# MBNL1 (Muscleblind like splicing regulator 1) in Equus caballus

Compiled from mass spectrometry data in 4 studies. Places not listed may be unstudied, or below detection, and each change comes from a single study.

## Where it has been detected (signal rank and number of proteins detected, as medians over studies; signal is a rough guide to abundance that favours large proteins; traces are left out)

articular cartilage; #1000 of 3000 (1 study)
myofibroblasts; #1400 of 3200 (1 study)
left ventricle; #1700 of 4500 (1 study)
right atrium; #1800 of 4800 (1 study)
left atrium; #1800 of 4500 (1 study)
right ventricle; #1800 of 4600 (1 study)
superficial digital flexor tendon; #1900 of 4600 (1 study)
common digital extensor tendon; #1900 of 3800 (1 study)
deep digital flexor tendon; #2000 of 3900 (1 study)